Homo sapiens Putative uncharacterized protein ANP32CP (ANP32CP)

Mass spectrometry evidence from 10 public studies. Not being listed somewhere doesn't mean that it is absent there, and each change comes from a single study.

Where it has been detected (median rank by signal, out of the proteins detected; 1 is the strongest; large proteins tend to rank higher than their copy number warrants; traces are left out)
cortical plate	rank 270 of 2600 (1 study)
ventricular zone	rank 300 of 2600 (1 study)
B-ALL cells	rank 530 of 1800 (1 study)
differentiated neurons	rank 700 of 3200 (1 study)
neuroepithelial stem cells	rank 840 of 3200 (1 study)
C-33 A cells	rank 720 of 1400 (1 study)
iPSC-derived neural stem cells (Homo sapiens with Zika virus)	rank 820 of 1500 (1 study)
iPSC-derived neural stem cells	rank 820 of 1500 (1 study)
iPSC-derived neural stem cells (Homo sapiens with Dengue virus)	rank 860 of 1500 (1 study)
Caki-1 cells	rank 1200 of 2200 (1 study)
MO3.13 cells	rank 1300 of 2000 (1 study)
ACH-3P cells	rank 1700 of 2600 (1 study)
N/TERT-1 keratinocytes	rank 3800 of 6900 (1 study)

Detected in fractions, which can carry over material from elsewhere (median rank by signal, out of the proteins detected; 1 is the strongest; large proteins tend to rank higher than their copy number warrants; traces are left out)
Man-13 embryonic stem cells, culture medium	rank 110 of 2300 (1 study)

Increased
DON plus prostratin vs untreated [human U1 promonocytic cells latently infected with HIV-1]: 1.6-fold (n=3)

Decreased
120 days of differentiation vs undifferentiated stem cells [human neocortex-derived neuroepithelial stem cell cultures]: 2-fold (n=2)